Title: tsf, Elongation factor Ts, Vibrio parahaemolyticus

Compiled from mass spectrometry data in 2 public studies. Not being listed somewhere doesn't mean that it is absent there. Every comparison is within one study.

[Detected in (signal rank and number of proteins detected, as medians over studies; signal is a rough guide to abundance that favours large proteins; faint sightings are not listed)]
* biofilm	rank 12 of 1600 (1 study)
* cultured cells	rank 17 of 2200 (1 study)

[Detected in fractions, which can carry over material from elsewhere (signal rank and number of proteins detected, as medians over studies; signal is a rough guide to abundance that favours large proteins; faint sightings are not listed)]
* cultured cells, culture medium	rank 51 of 790 (1 study)